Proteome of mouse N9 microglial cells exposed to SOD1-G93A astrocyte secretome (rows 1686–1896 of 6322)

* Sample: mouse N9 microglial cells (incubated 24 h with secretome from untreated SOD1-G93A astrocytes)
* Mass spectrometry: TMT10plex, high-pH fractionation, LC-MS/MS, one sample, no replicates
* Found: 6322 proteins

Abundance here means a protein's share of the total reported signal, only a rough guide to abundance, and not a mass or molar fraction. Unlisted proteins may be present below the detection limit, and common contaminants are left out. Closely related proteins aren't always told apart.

| rank | gene | amount (%) |
| --- | --- | --- |
| 1686 | Csnk2a1 | 0.017 |
| 1687 | Rbm12 | 0.017 |
| 1688 | RBM26 | 0.017 |
| 1689 | Wasf2 | 0.017 |
| 1690 | Rp2 | 0.017 |
| 1691 | KLC1 | 0.017 |
| 1692 | Morc3 | 0.017 |
| 1693 | PRRC2C | 0.017 |
| 1694 | Mrps15 | 0.017 |
| 1695 | Mrpl1 | 0.017 |
| 1696 | Cycs | 0.017 |
| 1697 | Tor1aip2 | 0.017 |
| 1698 | Uchl3 | 0.017 |
| 1699 | Dip2b | 0.017 |
| 1700 | Rps20 | 0.017 |
| 1701 | Mtpn | 0.016 |
| 1702 | RFC1 | 0.016 |
| 1703 | Inpp5d | 0.016 |
| 1704 | NAE1 | 0.016 |
| 1705 | Exoc5 | 0.016 |
| 1706 | Dnaaf5 | 0.016 |
| 1707 | Alg5 | 0.016 |
| 1708 | Exoc3 | 0.016 |
| 1709 | Phkb | 0.016 |
| 1710 | DDX24 | 0.016 |
| 1711 | Prdx3 | 0.016 |
| 1712 | Prkar1a | 0.016 |
| 1713 | Grwd1 | 0.016 |
| 1714 | Ak3 | 0.016 |
| 1715 | Ltv1 | 0.016 |
| 1716 | Chaf1b | 0.016 |
| 1717 | Stk3 | 0.016 |
| 1718 | Cbr4 | 0.016 |
| 1719 | PDK3 | 0.016 |
| 1720 | Akt1 | 0.016 |
| 1721 | Ghitm | 0.016 |
| 1722 | Pigt | 0.016 |
| 1723 | Htatip2 | 0.016 |
| 1724 | VAPB | 0.016 |
| 1725 | Prpf38b | 0.016 |
| 1726 | DPYSL3 | 0.016 |
| 1727 | Ostf1 | 0.016 |
| 1728 | Nadk2 | 0.016 |
| 1729 | STAG1 | 0.016 |
| 1730 | ARHGEF7 | 0.016 |
| 1731 | Adam10 | 0.016 |
| 1732 | ESF1 | 0.016 |
| 1733 | VPS36 | 0.016 |
| 1734 | Trip12 | 0.016 |
| 1735 | VAMP8 | 0.016 |
| 1736 | Safb | 0.016 |
| 1737 | ATP9B | 0.016 |
| 1738 | Ube3c | 0.016 |
| 1739 | Sel1l | 0.016 |
| 1740 | Vps33b | 0.016 |
| 1741 | Ppp1r12a | 0.016 |
| 1742 | Mprip | 0.016 |
| 1743 | Ddx52 | 0.016 |
| 1744 | TRMT1L | 0.016 |
| 1745 | CELF1 | 0.016 |
| 1746 | PRKAR2A | 0.016 |
| 1747 | Tm9sf4 | 0.016 |
| 1748 | Fcho2 | 0.016 |
| 1749 | Skp1 | 0.016 |
| 1750 | Imp4 | 0.016 |
| 1751 | Snrnp40 | 0.016 |
| 1752 | REEP5 | 0.016 |
| 1753 | ARHGEF1 | 0.016 |
| 1754 | PHAX | 0.016 |
| 1755 | ATP7A | 0.016 |
| 1756 | TXNDC5 | 0.016 |
| 1757 | Amacr | 0.016 |
| 1758 | DUS3L | 0.016 |
| 1759 | SNAP23 | 0.016 |
| 1760 | Gphn | 0.016 |
| 1761 | FMR1 | 0.016 |
| 1762 | SLC12A4 | 0.016 |
| 1763 | PCMT1 | 0.016 |
| 1764 | Zc3h15 | 0.016 |
| 1765 | Ipo11 | 0.016 |
| 1766 | Nrp2 | 0.016 |
| 1767 | Rad23a | 0.016 |
| 1768 | Tyms | 0.016 |
| 1769 | PPP6R3 | 0.016 |
| 1770 | Pcid2 | 0.016 |
| 1771 | Bri3bp | 0.016 |
| 1772 | POP1 | 0.016 |
| 1773 | Atp6v0a2 | 0.016 |
| 1774 | CORO1B | 0.016 |
| 1775 | Mphosph10 | 0.016 |
| 1776 | PHIP | 0.016 |
| 1777 | Saal1 | 0.016 |
| 1778 | Thbs1 | 0.016 |
| 1779 | Brox | 0.016 |
| 1780 | NMT2 | 0.016 |
| 1781 | Stmn1 | 0.016 |
| 1782 | Rad23b | 0.016 |
| 1783 | Trappc11 | 0.016 |
| 1784 | Picalm | 0.016 |
| 1785 | Dhdh | 0.016 |
| 1786 | TANC1 | 0.016 |
| 1787 | Afg3l1 | 0.016 |
| 1788 | POLR3A | 0.016 |
| 1789 | Mif | 0.016 |
| 1790 | Tbl1x | 0.016 |
| 1791 | DNAJC8 | 0.016 |
| 1792 | VCPIP1 | 0.016 |
| 1793 | Hip1r | 0.016 |
| 1794 | Me1 | 0.016 |
| 1795 | Snx9 | 0.016 |
| 1796 | Ccdc88a | 0.016 |
| 1797 | Ndufc2 | 0.016 |
| 1798 | CLTA | 0.015 |
| 1799 | Sin3a | 0.015 |
| 1800 | Commd4 | 0.015 |
| 1801 | Znf622 | 0.015 |
| 1802 | Rsl1d1 | 0.015 |
| 1803 | Ppp6c | 0.015 |
| 1804 | Sqle | 0.015 |
| 1805 | Rraga | 0.015 |
| 1806 | Rrp1 | 0.015 |
| 1807 | Rps29 | 0.015 |
| 1808 | Gfus | 0.015 |
| 1809 | Sumo1 | 0.015 |
| 1810 | Cth | 0.015 |
| 1811 | NDUFB5 | 0.015 |
| 1812 | Zw10 | 0.015 |
| 1813 | Snx4 | 0.015 |
| 1814 | Rcl1 | 0.015 |
| 1815 | Nqo2 | 0.015 |
| 1816 | Nudt21 | 0.015 |
| 1817 | Kpna6 | 0.015 |
| 1818 | MYO1B | 0.015 |
| 1819 | FMNL1 | 0.015 |
| 1820 | Ercc2 | 0.015 |
| 1821 | PPP4R1 | 0.015 |
| 1822 | Bccip | 0.015 |
| 1823 | Necap2 | 0.015 |
| 1824 | Vbp1 | 0.015 |
| 1825 | Gpaa1 | 0.015 |
| 1826 | ARRB1 | 0.015 |
| 1827 | Pcyt1a | 0.015 |
| 1828 | RPRD2 | 0.015 |
| 1829 | ADAP1 | 0.015 |
| 1830 | Rbm22 | 0.015 |
| 1831 | GNE | 0.015 |
| 1832 | Pfdn2 | 0.015 |
| 1833 | COL18A1 | 0.015 |
| 1834 | Ilf2 | 0.015 |
| 1835 | ATXN2 | 0.015 |
| 1836 | Ctnna1 | 0.015 |
| 1837 | Shtn1 | 0.015 |
| 1838 | Utp11 | 0.015 |
| 1839 | Pdhx | 0.015 |
| 1840 | Rasa3 | 0.015 |
| 1841 | Larp7 | 0.015 |
| 1842 | Spi1 | 0.015 |
| 1843 | Capza1 | 0.015 |
| 1844 | SAR1B | 0.015 |
| 1845 | Ppp1r9b | 0.015 |
| 1846 | Pip4k2c | 0.015 |
| 1847 | Trappc9 | 0.015 |
| 1848 | PAN3 | 0.015 |
| 1849 | Naca | 0.015 |
| 1850 | Slc6a6 | 0.015 |
| 1851 | Ankle2 | 0.015 |
| 1852 | Wdr70 | 0.015 |
| 1853 | WDR26 | 0.015 |
| 1854 | Fam210a | 0.015 |
| 1855 | Ap2b1 | 0.015 |
| 1856 | COG7 | 0.015 |
| 1857 | Ptrh2 | 0.015 |
| 1858 | TFG | 0.015 |
| 1859 | Abca3 | 0.015 |
| 1860 | GOLGA2 | 0.015 |
| 1861 | Mak16 | 0.015 |
| 1862 | ECE2 | 0.015 |
| 1863 | Ptges3 | 0.015 |
| 1864 | Bbs9 | 0.015 |
| 1865 | Smg1 | 0.015 |
| 1866 | Uqcrh | 0.015 |
| 1867 | CCDC58 | 0.015 |
| 1868 | Mydgf | 0.015 |
| 1869 | CRELD1 | 0.015 |
| 1870 | MRPL9 | 0.015 |
| 1871 | Psmb10 | 0.015 |
| 1872 | Nosip | 0.015 |
| 1873 | TRAPPC13 | 0.015 |
| 1874 | CDC5L | 0.015 |
| 1875 | Gmpr | 0.015 |
| 1876 | BAG1 | 0.015 |
| 1877 | Vamp7 | 0.015 |
| 1878 | Acadsb | 0.015 |
| 1879 | Prpf31 | 0.015 |
| 1880 | Ermp1 | 0.015 |
| 1881 | Atp1b3 | 0.015 |
| 1882 | Rabif | 0.015 |
| 1883 | Rpap3 | 0.015 |
| 1884 | MRPS35 | 0.015 |
| 1885 | Arid1a | 0.015 |
| 1886 | ZWILCH | 0.015 |
| 1887 | Mecr | 0.015 |
| 1888 | Cd14 | 0.015 |
| 1889 | Tbc1d9b | 0.015 |
| 1890 | GLTP | 0.015 |
| 1891 | Dhrs4 | 0.015 |
| 1892 | AUH | 0.015 |
| 1893 | PACSIN2 | 0.015 |
| 1894 | Rpl22 | 0.015 |
| 1895 | Cpsf3 | 0.015 |
| 1896 | Cyb5r1 | 0.015 |